Title: pilX (Type 4 fimbrial biogenesis protein PilX), Pseudomonas aeruginosa [Q9HVM9]

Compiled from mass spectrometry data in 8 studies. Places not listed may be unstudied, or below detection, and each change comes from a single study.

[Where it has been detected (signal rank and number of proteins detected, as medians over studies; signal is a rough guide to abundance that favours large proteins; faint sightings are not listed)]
cultured cells (Pseudomonas aeruginosa with Pseudomonas phage WCHPA-P1)  #1400 of 3400 (1 study)
cultured cells  #1900 of 3800 (5 studies, 1100 to 2100)
cultured cells (Pseudomonas aeruginosa with Pseudomonas phage phiKZ)  #1800 of 3000 (2 studies, 1600 to 2000)
intracellular in epithelial cells (Pseudomonas aeruginosa with Homo sapiens)  #2400 of 4200 (1 study)

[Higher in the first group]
hydrogen peroxide (2 h) vs untreated 2 h control [Pseudomonas aeruginosa clinical isolate LESB58 grown in cation-adjusted Mueller-Hinton broth]: 5x (n=4)